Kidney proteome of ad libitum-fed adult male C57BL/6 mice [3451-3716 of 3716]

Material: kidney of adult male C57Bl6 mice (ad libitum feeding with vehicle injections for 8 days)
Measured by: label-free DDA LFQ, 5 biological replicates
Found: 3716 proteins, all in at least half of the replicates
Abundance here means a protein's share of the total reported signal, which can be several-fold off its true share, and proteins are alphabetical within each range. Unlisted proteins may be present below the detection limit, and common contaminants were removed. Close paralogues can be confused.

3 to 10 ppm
Gene	Protein
Adpgk	ADP-dependent glucokinase
Aga	N(4)-(beta-N-acetylglucosaminyl)-L-asparaginase
Agap1	Arf-GAP with GTPase, ANK repeat and PH domain-containing protein 1
Agpat1	1-acyl-sn-glycerol-3-phosphate acyltransferase alpha
Ankrd17	Ankyrin repeat domain-containing protein 17
Aoc3	Amine oxidase [copper-containing] 3
Arhgap12	Rho GTPase-activating protein 12
Arhgef18	Rho guanine nucleotide exchange factor 18
Arhgef5	Rho guanine nucleotide exchange factor 5
Asah2	Neutral ceramidase
Atp6ap1	V-type proton ATPase subunit S1
B3gat3	Galactosylgalactosylxylosylprotein 3-beta-glucuronosyltransferase 3
Babam1	BRISC and BRCA1-A complex member 1
Bccip	BRCA2 and CDKN1A-interacting protein
Bloc1s4	Biogenesis of lysosome-related organelles complex 1 subunit 4
Bltp3b	Bridge-like lipid transfer protein family member 3B
Bmp2k	BMP-2-inducible protein kinase
Castor2	Cytosolic arginine sensor for mTORC1 subunit 2
Cd38	ADP-ribosyl cyclase/cyclic ADP-ribose hydrolase 1
Cdc123	Translation initiation factor eIF2 assembly protein
Cdc16	Cell division cycle protein 16 homolog
Cdc42bpa	Serine/threonine-protein kinase MRCK alpha
Chac2	Putative glutathione-specific gamma-glutamylcyclotransferase 2
Chmp7	Charged multivesicular body protein 7
Clcnkb	Chloride channel protein ClC-Kb
Cnpy3	Protein canopy homolog 3
Cog3	Conserved oligomeric Golgi complex subunit 3
Cog7	Conserved oligomeric Golgi complex subunit 7
Col4a2	Collagen alpha-2(IV) chain
Cstf3	Cleavage stimulation factor subunit 3
Ctnnbl1	Beta-catenin-like protein 1
Ddx21	Nucleolar RNA helicase 2
Dennd1a	DENN domain-containing protein 1A
Dennd4c	DENN domain-containing protein 4C
Dhrs7b	Dehydrogenase/reductase SDR family member 7B
Dhx36	ATP-dependent DNA/RNA helicase DHX36
Dis3	Exosome complex exonuclease RRP44
Dnajc7	DnaJ homolog subfamily C member 7
Dpp9	Dipeptidyl peptidase 9
Eef1akmt1	EEF1A lysine methyltransferase 1
Efr3a	Protein EFR3 homolog A
Eif1b	Eukaryotic translation initiation factor 1b
Eif2d	Eukaryotic translation initiation factor 2D
Elmod2	ELMO domain-containing protein 2
Endod1	Endonuclease domain-containing 1 protein
Enpp5	Ectonucleotide pyrophosphatase/phosphodiesterase family member 5
Eny2	Transcription and mRNA export factor ENY2
Epn3	Epsin-3
Exosc9	Exosome complex component RRP45
F12	Coagulation factor XII
F13a1	Coagulation factor XIII A chain
F8a1	40-kDa huntingtin-associated protein
Fam83h	Protein FAM83H
Fundc1	FUN14 domain-containing protein 1
Ganc	Neutral alpha-glucosidase C
Gatad2a	Transcriptional repressor p66 alpha
Gcc2	GRIP and coiled-coil domain-containing protein 2
Get4	Golgi to ER traffic protein 4 homolog
Gkap1	G kinase-anchoring protein 1
Gorasp1	Golgi reassembly-stacking protein 1
Grtp1	Growth hormone-regulated TBC protein 1
Gtf2f1	General transcription factor IIF subunit 1
Gtpbp10	GTP-binding protein 10
Gusb	Beta-glucuronidase
Hemk2	Methyltransferase HEMK2
Hmox1	Heme oxygenase 1
Hnf1a	Hepatocyte nuclear factor 1-alpha
Hspa12b	Heat shock 70 kDa protein 12B
Hspa13	Heat shock 70 kDa protein 13
Icam2	Intercellular adhesion molecule 2
Idnk	Probable gluconokinase
Ifi211/Ifi205a	Interferon-activable protein 211
Iglc3/Iglc2	Ig lambda-3 chain C region
Lifr	Leukemia inhibitory factor receptor
Lig3	DNA ligase 3
Lrrc19	Leucine-rich repeat-containing protein 19
Lsp1	Lymphocyte-specific protein 1
Lyn	Tyrosine-protein kinase Lyn
Map2k3	Dual specificity mitogen-activated protein kinase kinase 3
Mgat2	Alpha-1,6-mannosyl-glycoprotein 2-beta-N-acetylglucosaminyltransferase
Micu3	Calcium uptake protein 3, mitochondrial
Mios	GATOR2 complex protein MIOS
Mov10	Putative helicase MOV-10
Mpdu1	Mannose-P-dolichol utilization defect 1 protein
Mrpl2	Large ribosomal subunit protein uL2m
Mrpl20	Large ribosomal subunit protein bL20m
Mrpl55	Large ribosomal subunit protein mL55
Mrps14	Small ribosomal subunit protein uS14m
Mrps21	Small ribosomal subunit protein bS21m
Mtg1	Mitochondrial ribosome-associated GTPase 1
Mtpap	Poly(A) RNA polymerase, mitochondrial
Mul1	Mitochondrial ubiquitin ligase activator of NFKB 1
Mvk	Mevalonate kinase
Myo7a	Unconventional myosin-VIIa
Naa30	N-alpha-acetyltransferase 30
Nadsyn1	Glutamine-dependent NAD(+) synthetase
Nectin3	Nectin-3
Nherf4	Na(+)/H(+) exchange regulatory cofactor NHE-RF4
Nol3	Nucleolar protein 3
Nphs2	Podocin
Nudt16	U8 snoRNA-decapping enzyme
Nudt9	ADP-ribose pyrophosphatase, mitochondrial
Nup210	Nuclear pore membrane glycoprotein 210
Nup85	Nuclear pore complex protein Nup85
Nxf1	Nuclear RNA export factor 1
Oga	Protein O-GlcNAcase
Osbpl11	Oxysterol-binding protein-related protein 11
Otud6b	Deubiquitinase OTUD6B
P10404	MLV-related proviral Env polyprotein
Pard3	Partitioning defective 3 homolog
Pard6b	Partitioning defective 6 homolog beta
Parl	Presenilin-associated rhomboid-like protein, mitochondrial
Parvb	Beta-parvin
Pcna	Proliferating cell nuclear antigen
Pdcl3	Phosducin-like protein 3
Pde1a	Dual specificity calcium/calmodulin-dependent 3',5'-cyclic nucleotide phosphodiesterase 1A
Pdpk1	3-phosphoinositide-dependent protein kinase 1
Pds5b	Sister chromatid cohesion protein PDS5 homolog B
Pi4k2a	Phosphatidylinositol 4-kinase type 2-alpha
Pih1d1	PIH1 domain-containing protein 1
Pkd2	Polycystin-2
Pkn1	Serine/threonine-protein kinase N1
Plau	Urokinase-type plasminogen activator
Plrg1	Pleiotropic regulator 1
Pofut1	GDP-fucose protein O-fucosyltransferase 1
Pon3	Serum paraoxonase/lactonase 3
Ppp1r12b	Protein phosphatase 1 regulatory subunit 12B
Pqbp1	Polyglutamine-binding protein 1
Prr15	Proline-rich protein 15
Psmg1	Proteasome assembly chaperone 1
Ptcd2	Pentatricopeptide repeat-containing protein 2, mitochondrial
Ptpn1	Tyrosine-protein phosphatase non-receptor type 1
Rab34	Ras-related protein Rab-34
Rasip1	Ras-interacting protein 1
Rbm12	RNA-binding protein 12
Rbm15	RNA-binding protein 15
Reps1	RalBP1-associated Eps domain-containing protein 1
Riox2	Ribosomal oxygenase 2
Rogdi	Protein rogdi homolog
Rpa1	Replication protein A 70 kDa DNA-binding subunit
Rps6ka1	Ribosomal protein S6 kinase alpha-1
Saa4	Serum amyloid A-4 protein
Sdsl	Serine dehydratase-like
Selenom	Selenoprotein M
Sik3	Serine/threonine-protein kinase SIK3
Slc13a2	Solute carrier family 13 member 2
Slc16a10	Monocarboxylate transporter 10
Slc16a2	Monocarboxylate transporter 8
Slc44a2	Choline transporter-like protein 2
Slc51b	Organic solute transporter subunit beta
Slc6a13	Sodium- and chloride-dependent GABA transporter 2
Smarcb1	SWI/SNF-related matrix-associated actin-dependent regulator of chromatin subfamily B member 1
Smim12	Small integral membrane protein 12
Smndc1	Survival of motor neuron-related-splicing factor 30
Smpd1	Sphingomyelin phosphodiesterase
Sphk2	Sphingosine kinase 2
Spryd7	SPRY domain-containing protein 7
Srpra	Signal recognition particle receptor subunit alpha
Stag2	Cohesin subunit SA-2
Stat6	Signal transducer and transcription activator 6
Stom	Stomatin
Stx16	Syntaxin-16
Sult1a1	Sulfotransferase 1A1
Sumf1	Formylglycine-generating enzyme
Supt6h	Transcription elongation factor SPT6
Taok3	Serine/threonine-protein kinase TAO3
Tbck	TBC domain-containing protein kinase-like protein
Tecpr1	Tectonin beta-propeller repeat-containing protein 1
Tfb1m	Dimethyladenosine transferase 1, mitochondrial
Thoc6	THO complex subunit 6 homolog
Thumpd1	THUMP domain-containing protein 1
Timm21	Mitochondrial import inner membrane translocase subunit Tim21
Tmco1	Calcium load-activated calcium channel
Tmem106b	Transmembrane protein 106B
Tmem120a	Transmembrane protein 120A
Tmem214	Transmembrane protein 214
Tmigd1	Transmembrane and immunoglobulin domain-containing protein 1
Trim32	E3 ubiquitin-protein ligase TRIM32
Ttc39c	Tetratricopeptide repeat protein 39C
Ube2g1	Ubiquitin-conjugating enzyme E2 G1
Ubr3	E3 ubiquitin-protein ligase UBR3
Unc45a	Protein unc-45 homolog A
Uros	Uroporphyrinogen-III synthase
Vps16	Vacuolar protein sorting-associated protein 16 homolog
Vps37a	Vacuolar protein sorting-associated protein 37A
Wbp11	WW domain-binding protein 11
Wnk1	Serine/threonine-protein kinase WNK1
Zc3h14	Zinc finger CCCH domain-containing protein 14
Zfpl1	Zinc finger protein-like 1

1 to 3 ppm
Symbol	Protein name
Ank2	Ankyrin-2
Arhgap32	Rho GTPase-activating protein 32
Atg4b	Cysteine protease ATG4B
C1qc	Complement C1q subcomponent subunit C
Casr	Extracellular calcium-sensing receptor
Cmip	C-Maf-inducing protein
Cnot2	CCR4-NOT transcription complex subunit 2
Dctpp1	dCTP pyrophosphatase 1
Emb	Embigin
Esam	Endothelial cell-selective adhesion molecule
Etnk1	Ethanolamine kinase 1
Exosc2	Exosome complex component RRP4
F11r	Junctional adhesion molecule A
Fnbp1	Formin-binding protein 1
Hspa2	Heat shock-related 70 kDa protein 2
Igfals	Insulin-like growth factor-binding protein complex acid labile subunit
Ipo4	Importin-4
Itfg1	T-cell immunomodulatory protein
Itpr2	Inositol 1,4,5-trisphosphate-gated calcium channel ITPR2
Kcnj10	ATP-sensitive inward rectifier potassium channel 10
Lipt1	Lipoyl amidotransferase LIPT1, mitochondrial
Mapk9	Mitogen-activated protein kinase 9
Mars2	Methionine--tRNA ligase, mitochondrial
Meak7	MTOR-associated protein MEAK7
Myo19	Unconventional myosin-XIX
Naa35	N-alpha-acetyltransferase 35, NatC auxiliary subunit
Ncald	Neurocalcin-delta
Ncstn	Nicastrin
Ngef	Ephexin-1
Nudcd1	NudC domain-containing protein 1
Oma1	Metalloendopeptidase OMA1, mitochondrial
Osbpl2	Oxysterol-binding protein-related protein 2
Pak1ip1	p21-activated protein kinase-interacting protein 1
Pde6d	Retinal rod rhodopsin-sensitive cGMP 3',5'-cyclic phosphodiesterase subunit delta
Phkb	Phosphorylase b kinase regulatory subunit beta
Ptbp2	Polypyrimidine tract-binding protein 2
Pus1	Pseudouridylate synthase 1 homolog
Pwp1	Periodic tryptophan protein 1 homolog
Q9CYI0	Protein Njmu-R1
Rarres2	Retinoic acid receptor responder protein 2
Rbbp5	Retinoblastoma-binding protein 5
Rhoc	Rho-related GTP-binding protein RhoC
Rilpl1	RILP-like protein 1
Ring1	E3 ubiquitin-protein ligase RING1
Ripor1	Rho family-interacting cell polarization regulator 1
Rnf20	E3 ubiquitin-protein ligase BRE1A
Rp2	Protein XRP2
Rptor	Regulatory-associated protein of mTOR
Rpusd3	Mitochondrial mRNA pseudouridine synthase Rpusd3
Scfd2	Sec1 family domain-containing protein 2
Senp8	Sentrin-specific protease 8
Slc27a4	Long-chain fatty acid transport protein 4
Srcin1	SRC kinase signaling inhibitor 1
Sypl2	Synaptophysin-like protein 2
Taok1	Serine/threonine-protein kinase TAO1
Tbc1d15	TBC1 domain family member 15
Tbc1d22a	TBC1 domain family member 22A
Tfcp2l1	Transcription factor CP2-like protein 1
Tgfbrap1	Transforming growth factor-beta receptor-associated protein 1
Tgtp1/Tgtp2	T-cell-specific guanine nucleotide triphosphate-binding protein 1
Tm7sf3	Transmembrane 7 superfamily member 3
Tmem102	Transmembrane protein 102
Tmod1	Tropomodulin-1
Tmx3	Protein disulfide-isomerase TMX3
Top2b	DNA topoisomerase 2-beta
Tradd	Tumor necrosis factor receptor type 1-associated DEATH domain protein
Tspan14	Tetraspanin-14
Ube2g2	Ubiquitin-conjugating enzyme E2 G2
Ube2h	Ubiquitin-conjugating enzyme E2 H
Uqcc5	Ubiquinol-cytochrome c reductase complex assembly factor 5
Vps8	Vacuolar protein sorting-associated protein 8 homolog
Wdr33	pre-mRNA 3' end processing protein WDR33
Xpo5	Exportin-5
Yipf3	Protein YIPF3
Zbtb20	Zinc finger and BTB domain-containing protein 20
Znrf2	E3 ubiquitin-protein ligase ZNRF2

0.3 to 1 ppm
Gene name	Protein
Pgap1	GPI inositol-deacylase